## SCO1841 VOC domain-containing protein in Streptomyces coelicolor

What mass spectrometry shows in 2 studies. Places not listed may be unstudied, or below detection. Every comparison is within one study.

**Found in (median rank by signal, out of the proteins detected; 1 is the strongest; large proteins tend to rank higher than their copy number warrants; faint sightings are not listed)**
cultured cells [rank 1200 of 2100 (2 studies, 1000 to 1300)]

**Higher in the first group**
strain 2H1A vs wild type [Streptomyces coelicolor colonies grown on SFM agar]: 3.5-fold (n=3)
strain 2H1I vs wild type [Streptomyces coelicolor colonies grown on SFM agar]: 2.2-fold (n=3)
strain 8H1B vs wild type [Streptomyces coelicolor colonies grown on SFM agar]: 3.5-fold (n=3)
strain 9H1A vs wild type [Streptomyces coelicolor colonies grown on SFM agar]: 1.6-fold (n=3)
strain 9H1B vs wild type [Streptomyces coelicolor colonies grown on SFM agar]: 2.9-fold (n=3)